RPSA, 40S ribosomal protein SA in Chlorocebus sabaeus

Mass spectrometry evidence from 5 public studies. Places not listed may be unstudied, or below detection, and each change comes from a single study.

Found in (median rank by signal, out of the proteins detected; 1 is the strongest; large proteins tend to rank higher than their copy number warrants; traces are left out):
* Vero E6 cells (Chlorocebus sabaeus with Severe acute respiratory syndrome coronavirus 2) | #360 of 2900 (4 studies, 170 to 1300)
* COS-7 cells | #800 of 7900 (1 study)
* Vero E6 cells | #910 of 5100 (2 studies, 340 to 1500)